Proteins in extracellular vesicles released by human AC16 cardiomyocyte cells (rows 1–252 of 2023)

AC16 is a human cardiomyocyte cell line made by fusing adult ventricular heart muscle cells with SV40-transformed fibroblasts. It divides in culture and is used as a model of heart muscle cells. Here the cells were kept in serum-free medium for 48 hours, and extracellular vesicles were collected from the medium by stepwise centrifugation ending in ultracentrifugation. Vesicles from untreated cells, ethanol vehicle-treated cells and cells given a hypercholesterolemic lipid supplement are considered together.

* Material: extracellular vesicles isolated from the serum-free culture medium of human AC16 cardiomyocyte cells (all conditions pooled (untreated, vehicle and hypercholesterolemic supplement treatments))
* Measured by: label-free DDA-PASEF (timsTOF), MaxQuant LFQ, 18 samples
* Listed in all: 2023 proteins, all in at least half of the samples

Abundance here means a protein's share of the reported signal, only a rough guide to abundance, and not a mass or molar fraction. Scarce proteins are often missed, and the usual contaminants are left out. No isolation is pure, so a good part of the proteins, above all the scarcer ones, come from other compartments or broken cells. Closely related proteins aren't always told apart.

rank,gene name,accession,share (ppm),found in,usual location
1,GAPDH,P04406,28000,18/18,cytoplasm and cytosol
2,ACTG1,P63261,26000,18/18,cytoplasm and cytoskeleton
3,H4C1,P62805,23000,18/18,nucleus and chromosome
4,H2AC6/H2AC25/H2AC4,Q93077,20000,18/18,nucleus and chromosome
5,TUBA1B,P68363,15000,18/18,cytoplasm and cytoskeleton
6,H2AC14/H2AC12/H2AJ/…,Q99878,14000,18/18,nucleus and chromosome
7,COL1A1,P02452,12000,18/18,secreted and extracellular space
8,H3C1/H3-4/H3-5,P68431,12000,18/18,nucleus and chromosome
9,ANXA2/ANXA2P2,P07355,12000,18/18,secreted and extracellular space
10,VCP,P55072,11000,18/18,cytoplasm and cytosol
11,FN1,P02751,11000,18/18,secreted and extracellular space
12,H2BC14/H2BC15/H2BC9/…,Q99879,9400,18/18,nucleus and chromosome
13,H1-2,P16403,9100,18/18,nucleus and chromosome
14,PKM,P14618,8100,18/18,cytoplasm and nucleus
15,HSPA8,P11142,7800,18/18,cytoplasm and melanosome
16,TUBB4B,P68371,7600,18/18,cytoplasm and cytoskeleton
17,ACTC1/ACTA1/ACTG2/…,P68032,6300,18/18,cytoplasm and cytoskeleton
18,TUBB,P07437,6100,18/18,cytoplasm and cytoskeleton
19,H1-5,P16401,6100,18/18,nucleus and chromosome
20,COL1A2,P08123,6000,18/18,secreted and extracellular space
21,SDCBP,O00560,5800,18/18,cell junction and focal adhesion
22,LGALS3BP,Q08380,5700,18/18,secreted and extracellular space
23,RPSA,P08865,5600,18/18,cell membrane and cytoplasm
24,NID1,P14543,5200,18/18,secreted and extracellular space
25,HSP90AB1,P08238,5100,18/18,cytoplasm and melanosome
26,CYFIP1,Q7L576,5000,18/18,cytoplasm and perinuclear region
27,RPLP2,P05387,5000,18/18,
28,EEF1A1/EEF1A1P5,P68104,5000,18/18,cytoplasm and nucleus
29,RPS8,P62241,5000,18/18,cytoplasm and membrane
30,GREM1,O60565,4900,18/18,secreted
31,ALDOA,P04075,4500,18/18,cytoplasm and myofibril
32,RPS14,P62263,4400,18/18,cytoplasm and nucleus
33,RPL27,P61353,4300,18/18,cytoplasm and cytosol
34,ENO1,P06733,4200,18/18,cytoplasm and cell membrane
35,ANXA1,P04083,4100,18/18,nucleus and cytoplasm
36,RPL29,P47914,4000,18/18,cytoplasm
37,RPL12,P30050,3900,18/18,cytoplasm
38,VIM,P08670,3900,18/18,cytoplasm and cytoskeleton
39,RPS11,P62280,3800,18/18,cytoplasm and nucleus
40,RPL32,P62910,3800,18/18,cytoplasm
41,RPS28,P62857,3600,18/18,cytoplasm and cytosol
42,H2BC21/H2BC3/H2BC17/…,Q16778,3500,18/18,nucleus and chromosome
43,RPS2,P15880,3500,18/18,cytoplasm and nucleus
44,RACK1,P63244,3500,18/18,cell membrane and cytoplasm
45,CALM3/CALM2/CALM1,P0DP25,3400,18/18,cytoplasm and cytoskeleton
46,RPS25,P62851,3400,18/18,cytoplasm
47,HMGA1,P17096,3400,18/18,nucleus and chromosome
48,RPS24,P62847,3300,18/18,cytoplasm and nucleus
49,MRTO4,Q9UKD2,3300,18/18,nucleus and nucleolus
50,HSP90AA1,P07900,3300,18/18,nucleus and cytoplasm
51,RPL21,P46778,3300,18/18,cytoplasm and cytosol
52,RPS27A/UBB/UBC,P62979,3100,18/18,cytoplasm and nucleus
53,HSPA6,P17066,3100,18/18,
54,ANXA5,P08758,3100,18/18,
55,RPS9,P46781,3100,18/18,cytoplasm and nucleus
56,RPL30,P62888,3100,18/18,cytoplasm
57,HSPB1,P04792,3100,18/18,cytoplasm and nucleus
58,AIDA,Q96BJ3,3100,18/18,
59,YBX1,P67809,3100,18/18,cytoplasm and nucleus
60,RPS18,P62269,3000,18/18,cytoplasm
61,COL3A1,P02461,2900,18/18,secreted and extracellular space
62,TUBB8/TUBB8B,Q3ZCM7,2800,16/18,cytoplasm and cytoskeleton
63,EEF2,P13639,2700,18/18,cytoplasm and nucleus
64,RPL6,Q02878,2700,18/18,cytoplasm and cytosol
65,SRGN,P10124,2600,18/18,cytoplasmic granule and cytolytic granule
66,RPL3,P39023,2600,18/18,nucleus and nucleolus
67,RPS3,P23396,2600,18/18,cytoplasm and nucleus
68,TMSB10,P63313,2600,18/18,cytoplasm and cytoskeleton
69,RPS16,P62249,2600,18/18,cytoplasm and nucleus
70,RPL7A,P62424,2600,18/18,cytoplasm
71,PACSIN2,Q9UNF0,2500,18/18,cytoplasm and cytoskeleton
72,PGK1,P00558,2500,18/18,cytoplasm and cytosol
73,PSMB5,P28074,2500,18/18,cytoplasm and nucleus
74,RPS4X,P62701,2400,18/18,cytoplasm and nucleus
75,THBS2,P35442,2400,18/18,
76,RPL35A,P18077,2300,18/18,cytoplasm
77,RPS3A,P61247,2300,18/18,cytoplasm and nucleus
78,CSNK1A1/CSNK1A1L,P48729,2300,15/18,cytoplasm and cytoskeleton
79,RPS15A,P62244,2300,18/18,cytoplasm and nucleus
80,RPS19,P39019,2300,18/18,cytoplasm and nucleus
81,LGALS1,P09382,2300,18/18,secreted and extracellular space
82,RPS12,P25398,2300,18/18,cytoplasm and nucleus
83,RPL4,P36578,2300,18/18,cytoplasm
84,RPS20,P60866,2300,18/18,cytoplasm
85,YWHAE,P62258,2300,18/18,nucleus and cytoplasm
86,TUBB2A,Q13885,2200,18/18,cytoplasm and cytoskeleton
87,PSMA7,O14818,2200,18/18,cytoplasm and nucleus
88,EIF4A1,P60842,2200,18/18,cytoplasm and perinuclear region
89,PSMA6,P60900,2200,18/18,cytoplasm and nucleus
90,MVP,Q14764,2100,18/18,cytoplasm and nucleus
91,RPL13,P26373,2100,18/18,cytoplasm
92,MYL6,P60660,2100,18/18,
93,MFGE8,Q08431,2100,18/18,membrane and secreted
94,AGRN,O00468,2100,18/18,secreted and extracellular space
95,RPS21,P63220,2100,18/18,cytoplasm and cytosol
96,H3-7,Q5TEC6,2100,18/18,nucleus and chromosome
97,NCL,P19338,2000,18/18,nucleus and nucleolus
98,RPL24,P83731,2000,18/18,cytoplasm
99,RPL36,Q9Y3U8,2000,18/18,cytoplasm and cytosol
100,RPL18,Q07020,2000,18/18,cytoplasm and cytosol
101,RPL26,P61254,2000,18/18,cytoplasm
102,RPS7,P62081,1900,18/18,cytoplasm and cytoskeleton
103,FLNA,P21333,1900,18/18,cytoplasm and cell cortex
104,LAMC1,P11047,1900,18/18,secreted and extracellular space
105,RPS26/RPS26P11,P62854,1900,18/18,cytoplasm and cytosol
106,MYH9,P35579,1900,18/18,cytoplasm and cytoskeleton
107,RPL7,P18124,1800,18/18,cytoplasm
108,BASP1,P80723,1800,18/18,cell membrane and cell projection
109,PSMA5,P28066,1800,18/18,cytoplasm and nucleus
110,FAU,P62861,1800,18/18,cytoplasm and nucleus
111,RAN,P62826,1800,18/18,nucleus and cytoplasm
112,HNRNPC,P07910,1800,18/18,nucleus
113,PPIA,P62937,1700,18/18,cytoplasm and secreted
114,PCOLCE,Q15113,1700,18/18,secreted
115,MICAL3,Q7RTP6,1700,18/18,cytoplasm and cell cortex
116,RPS15,P62841,1700,18/18,cytoplasm
117,CD81,P60033,1700,18/18,cell membrane and basolateral cell membrane
118,RPS17,P08708,1700,18/18,cytoplasm and nucleus
119,RPS6,P62753,1700,18/18,cytoplasm and nucleus
120,PSMB3,P49720,1700,18/18,cytoplasm and nucleus
121,COL6A1,P12109,1700,18/18,secreted and extracellular space
122,RPS10/RPS10P5,P46783,1700,18/18,cytoplasm and nucleus
123,RPLP0/RPLP0P6,P05388,1700,18/18,nucleus and cytoplasm
124,RPL13A/RPL13AP3,P40429,1700,18/18,cytoplasm
125,H2AZ2/H2AZ1,Q71UI9,1700,18/18,nucleus and chromosome
126,HNRNPK,P61978,1700,18/18,cytoplasm and nucleus
127,CLTC,Q00610,1700,18/18,cytoplasmic vesicle membrane and membrane
128,RPS27,P42677,1600,18/18,cytoplasm and nucleus
129,NQO1,P15559,1600,18/18,cytoplasm and cytosol
130,THBS1,P07996,1600,18/18,secreted and cell surface
131,RPL10A,P62906,1600,18/18,cytoplasm
132,MMP2,P08253,1600,18/18,secreted and extracellular space
133,RPL18A,Q02543,1600,18/18,cytoplasm
134,LAMB1,P07942,1600,18/18,secreted and extracellular space
135,RPL8,P62917,1500,18/18,cytoplasm
136,RPL23A,P62750,1500,18/18,cytoplasm and nucleus
137,EEF1D,P29692,1500,18/18,nucleus
138,ANXA6,P08133,1500,18/18,cytoplasm and melanosome
139,RPS13,P62277,1500,18/18,cytoplasm and nucleus
140,RBBP4,Q09028,1500,18/18,nucleus and chromosome
141,NPM1,P06748,1500,18/18,nucleus and nucleolus
142,CLU,P10909,1500,18/18,secreted and cytoplasm
143,CFL1,P23528,1500,18/18,nucleus and cytoplasm
144,APP,P05067,1500,18/18,cell membrane and membrane
145,HNRNPD,Q14103,1500,18/18,nucleus and cytoplasm
146,H1-4,P10412,1500,18/18,nucleus and chromosome
147,LOXL2,Q9Y4K0,1500,18/18,secreted and extracellular space
148,RPL35,P42766,1500,18/18,cytoplasm
149,RPL15,P61313,1500,18/18,cytoplasm
150,MSN,P26038,1400,18/18,cell membrane and cytoplasm
151,PSMA1,P25786,1400,18/18,cytoplasm and nucleus
152,RPL10,P27635,1400,18/18,cytoplasm
153,PSMB4,P28070,1400,18/18,cytoplasm and nucleus
154,RPL5,P46777,1400,18/18,cytoplasm and nucleus
155,RPS23,P62266,1400,18/18,cytoplasm and cytosol
156,TPI1,P60174,1400,18/18,cytoplasm
157,HNRNPH1,P31943,1400,18/18,nucleus and nucleoplasm
158,HNRNPA1/HNRNPA1L2,P09651,1400,18/18,nucleus and cytoplasm
159,S100A10,P60903,1400,18/18,
160,DPYSL2,Q16555,1400,18/18,cytoplasm and cytosol
161,PSMB1,P20618,1400,18/18,cytoplasm and nucleus
162,RPL27A,P46776,1400,18/18,cytoplasm
163,PXDN,Q92626,1300,18/18,secreted and extracellular space
164,WDR1,O75083,1300,18/18,cytoplasm and cytoskeleton
165,RPL17,P18621,1300,18/18,cytoplasm
166,RPL11,P62913,1300,18/18,nucleus and nucleolus
167,FBN1,P35555,1300,18/18,secreted and extracellular space
168,CD44,P16070,1300,18/18,cell membrane and cell projection
169,MYL12A/MYL12B,P19105,1300,18/18,
170,LDHA,P00338,1300,18/18,cytoplasm
171,SNRPD3,P62318,1300,18/18,cytoplasm and cytosol
172,NAP1L1,P55209,1300,18/18,nucleus and melanosome
173,YWHAZ,P63104,1300,18/18,cytoplasm and melanosome
174,ARF1/ARF3,P84077,1300,18/18,Golgi and synapse
175,COL6A3,P12111,1300,18/18,secreted and extracellular space
176,HSPA1A/HSPA1B,P0DMV8,1300,18/18,cytoplasm and nucleus
177,RHOA,P61586,1300,18/18,cell membrane and cytoplasm
178,RTN4,Q9NQC3,1300,18/18,endoplasmic reticulum and cell membrane
179,PFN1,P07737,1200,18/18,cytoplasm and cytoskeleton
180,TMSB4X,P62328,1200,18/18,cytoplasm and cytoskeleton
181,EEF1G,P26641,1200,18/18,
182,COL6A2,P12110,1200,18/18,secreted and extracellular space
183,CLIC1,O00299,1200,18/18,nucleus and cytoplasm
184,PSMD2,Q13200,1200,18/18,
185,RPL14,P50914,1200,18/18,cytoplasm
186,NACA,Q13765,1200,18/18,cytoplasm and nucleus
187,TKT,P29401,1200,18/18,
188,B2M,P61769,1200,18/18,secreted and cell surface
189,COL12A1,Q99715,1200,18/18,secreted and extracellular space
190,HNRNPU,Q00839,1200,18/18,nucleus and chromosome
191,S100A11,P31949,1200,18/18,cytoplasm and nucleus
192,GPI,P06744,1200,18/18,cytoplasm and secreted
193,LDHB,P07195,1200,18/18,cytoplasm and mitochondrion
194,MIF,P14174,1100,18/18,secreted and cytoplasm
195,TPM4,P67936,1100,18/18,cytoplasm and cytoskeleton
196,RPL28,P46779,1100,18/18,cytoplasm
197,RPL23,P62829,1100,18/18,cytoplasm
198,PSMA4,P25789,1100,18/18,cytoplasm and nucleus
199,ACTN4,O43707,1100,18/18,nucleus and cytoplasm
200,PSMA3,P25788,1100,18/18,cytoplasm and nucleus
201,NUCB2,P80303,1100,18/18,Golgi and membrane
202,QSOX1,O00391,1100,18/18,Golgi and secreted
203,SNRPD2,P62316,1100,18/18,cytoplasm and cytosol
204,CAP1,Q01518,1100,18/18,cell membrane
205,RPL31,P62899,1100,18/18,cytoplasm
206,DYNC1H1,Q14204,1000,18/18,cytoplasm and cytoskeleton
207,PAFAH1B1,P43034,1000,18/18,cytoplasm and cytoskeleton
208,THY1,P04216,1000,18/18,cell membrane
209,PGAM1/PGAM2,P18669,1000,18/18,
210,PPP1CA,P62136,1000,18/18,cytoplasm and nucleus
211,HLA-A,P04439,1000,18/18,cell membrane and endoplasmic reticulum
212,XRCC5,P13010,1000,18/18,nucleus and nucleolus
213,NONO,Q15233,1000,18/18,nucleus and nucleolus
214,CAVIN1,Q6NZI2,1000,18/18,membrane and caveola
215,UBA1,P22314,1000,18/18,cytoplasm and mitochondrion
216,FASN,P49327,990,18/18,cytoplasm and melanosome
217,XRCC6,P12956,990,18/18,nucleus and chromosome
218,PSMB2,P49721,990,18/18,cytoplasm and nucleus
219,SNRPB/SNRPN,P14678,980,18/18,cytoplasm and cytosol
220,HSPG2,P98160,980,18/18,secreted and extracellular space
221,CCN1,O00622,980,18/18,secreted
222,TUBB6,Q9BUF5,970,18/18,cytoplasm and cytoskeleton
223,TGFBI,Q15582,970,18/18,secreted and extracellular space
224,TUBA1A/TUBA3D/TUBA3C,Q71U36,960,18/18,cytoplasm and cytoskeleton
225,YWHAH,Q04917,960,18/18,
226,ILF3,Q12906,960,18/18,nucleus and nucleolus
227,HSPA5,P11021,950,18/18,endoplasmic reticulum and melanosome
228,CD9,P21926,940,18/18,cell membrane and membrane
229,PRDX1,Q06830,940,18/18,cytoplasm and melanosome
230,ACLY,P53396,930,18/18,cytoplasm and cytosol
231,RPL37A,P61513,930,18/18,cytoplasm
232,SNRNP70,P08621,920,18/18,nucleus and nucleoplasm
233,RPL36A,P83881,920,18/18,cytoplasm
234,BANF1,O75531,920,18/18,nucleus and chromosome
235,PDCD6IP,Q8WUM4,920,18/18,cytoplasm and cytosol
236,SRSF3,P84103,920,18/18,nucleus and cytoplasm
237,CCT3,P49368,910,18/18,cytoplasm
238,TIMP2,P16035,900,18/18,secreted
239,HNRNPA2B1,P22626,890,18/18,nucleus and nucleoplasm
240,SYNCRIP,O60506,890,18/18,cytoplasm and microsome
241,CCT2,P78371,890,18/18,cytoplasm
242,PABPC1,P11940,870,18/18,cytoplasm and stress granule
243,YWHAQ,P27348,870,18/18,cytoplasm
244,RPL22,P35268,860,18/18,cytoplasm
245,RPL38,P63173,860,18/18,cytoplasm
246,MARCKS,P29966,860,18/18,cell membrane and cytoplasm
247,SNRPF,P62306,860,18/18,cytoplasm and cytosol
248,GNB1,P62873,850,18/18,
249,PTX3,P26022,850,18/18,secreted
250,TSR1,Q2NL82,850,18/18,nucleus and nucleolus
251,FLNC,Q14315,850,18/18,cytoplasm and membrane
252,PRSS23,O95084,840,18/18,secreted

Alongside the glycolytic enzymes, actin and tubulin common to most vesicle preparations, the list carries the vesicle markers syntenin-1, annexins A1 and A2 and galectin-3-binding protein. Histones, many ribosomal proteins and extracellular matrix components such as type I collagen, fibronectin and nidogen-1 also rank high. Ultracentrifuge pellets often co-isolate chromatin, ribonucleoprotein and matrix material that is not inside vesicles, so not every protein here is necessarily vesicle cargo. Fibroblast-type proteins such as type I collagen, fibronectin, gremlin-1 and vimentin outrank cardiac muscle proteins, in keeping with the fibroblast-like character of dividing AC16 cells, so these vesicles reflect a less cardiac phenotype than the name suggests. All replicates are repeat cultures of this single cell line.